Equus caballus PRNP (Major prion protein)

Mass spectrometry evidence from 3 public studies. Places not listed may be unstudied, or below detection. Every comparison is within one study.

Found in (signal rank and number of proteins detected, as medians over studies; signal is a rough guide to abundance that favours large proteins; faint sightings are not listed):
- articular cartilage — rank 730 of 3000 (1 study)
- superficial digital flexor tendon — rank 1700 of 4600 (1 study)
- deep digital flexor tendon — rank 2200 of 3900 (1 study)
- common digital extensor tendon — rank 2300 of 3800 (1 study)
- right ventricle — rank 2900 of 4600 (1 study)
- left ventricle — rank 2900 of 4500 (1 study)